## Ile-Trp

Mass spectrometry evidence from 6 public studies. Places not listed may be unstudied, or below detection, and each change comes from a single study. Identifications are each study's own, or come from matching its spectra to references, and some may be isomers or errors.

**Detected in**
- cultured cells (Eggerthella lenta)  1 study
- cultured cells (Fusobacterium nucleatum)  1 study
- jejunum lumen (Homo sapiens)  1 study
- intestinal lumen (Homo sapiens)  1 study
- stool (Homo sapiens)  1 study
- blood plasma (Homo sapiens)  1 study
- A549 cells (Homo sapiens)  1 study
- A549 cells (Homo sapiens with Rickettsia parkeri)  1 study
- urine (Homo sapiens)  1 study
- feces (microbial community with Homo sapiens)  1 study

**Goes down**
- 48 h vs 6 h of growth in CHG medium [anaerobic liquid cultures of Fusobacterium nucleatum (cells and medium)]: 2× (n=3)
- 48 h vs 6 h of growth in Mega medium [anaerobic liquid cultures of Fusobacterium nucleatum (cells and medium)]: 2.4× (n=3)